## Signal recognition particle subunit SRP72 (LOC108348180) in Rattus norvegicus

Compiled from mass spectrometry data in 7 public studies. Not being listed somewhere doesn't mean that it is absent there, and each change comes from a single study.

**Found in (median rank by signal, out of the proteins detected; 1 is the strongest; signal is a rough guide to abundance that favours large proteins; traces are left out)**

neurointermediate lobe of pituitary | rank 870 of 7800 (1 study)
heart primordium | rank 930 of 7200 (1 study)
primitive heart tube | rank 990 of 7100 (1 study)
PC12 cells | rank 1100 of 3600 (1 study)
thymus | rank 1300 of 3800 (1 study)
heart left ventricle | rank 1600 of 3400 (1 study)
liver | rank 2300 of 3900 (2 studies, 1900 to 2600)